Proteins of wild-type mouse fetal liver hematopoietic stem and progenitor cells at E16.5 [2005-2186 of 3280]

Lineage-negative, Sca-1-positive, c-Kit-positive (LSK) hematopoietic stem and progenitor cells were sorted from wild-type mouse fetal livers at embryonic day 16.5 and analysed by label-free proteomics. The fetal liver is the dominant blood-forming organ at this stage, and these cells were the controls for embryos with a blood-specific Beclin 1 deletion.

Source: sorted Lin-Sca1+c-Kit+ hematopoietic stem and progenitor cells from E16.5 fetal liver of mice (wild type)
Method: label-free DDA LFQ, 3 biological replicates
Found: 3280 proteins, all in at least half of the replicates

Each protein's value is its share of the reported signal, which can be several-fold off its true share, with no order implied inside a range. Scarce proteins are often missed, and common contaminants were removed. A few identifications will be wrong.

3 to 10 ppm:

Aadac
Aass
Acy1
Ago2
Alg2
Ascc2
Atxn10
Camk2d
Ccdc85c
Cdv3
Cenpv
Cfap20
Chmp4b
Cinp
Cnot10
Csk
Csnk2a2
Cul4a
Cul5
Cyria
Dbn1
Dctn2
Ddx46
Ddx52
Dhrs4
Dock2
Dpm1
Dync1i2
Eif2d
Eng
Exosc4
Fadd
Ftsj3
Gar1
Gcdh
Glmp
Glul
Gsn
Hao2
Hddc2
Heatr3
Hexa
Hirip3
Hnrnph2
Ikzf1
Imp3
Itpripl2
Jup
Kif22
Klhl9
Lamtor5
Lgals3
Lig3
Ltv1
Map4
Marchf5
Mcts1
Med16
Mrpl27
Mrps23
Mrps9
Mrto4
Myo1d
Myo5a
Nbeal2
Nop9
Nrp1
Nsf
Nup54
Parp9
Pc
Pigs
Pip4k2b
Pm20d1
Pold2
Polr2c
Ppp1r10
Ppp2r5a
Ppp4r2
Prkaa1
Prpf18
Prpf38a
Ptgr1
Pum3
Q9D937, Uncharacterized protein C11orf98 homolog
Rad21
Rad23b
Rassf1
Rcl1
Rgp1
Riok1
Rnf213
Rras
Scfd1
Scrib
Sfxn3
Sh3bp1
Skic8
Sltm
Smc2
Spag5
Ssh2
Stam
Stat2
Stau1
Strap
Stx4
Stxbp2
Sumo1
Taf6l
Tbcd
Timeless
Tk1
Tkfc
Trmt5
Tyk2
Ubr2
Was
Wdr26
Wdr5
Wdr75
Xdh
Xrcc6
Xrn1
Yars1
Znf638

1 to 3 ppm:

Akt1
Arhgap1
Arhgef7
Armc6
Clasp1
Cpsf3
Cpt2
Eea1
Eif2ak4
Epb41
Erg
Erlin1
Exosc5
Far1
Fbxo9
Fbxw8
Glb1
Kdm1a
Kif1c
Kif2a
Klc1
Krt18
Larp4
Mdp1
Mettl3
Ndufb8
Ndufb9
Nisch
Nit2
Noc3l
Nol6
Nol9
Npepps
Npl
Otc
Papola
Pcca
Prp4k
Ptpa
Rbm17
Rmdn3
Rps6ka5
Septin8
Sh2d3c
Snx15
Stom
Strip1
Sucla2
Tamm41
Tial1
Tspan9
Usp48
Vcam1
Wars2
Wdhd1
Xrcc5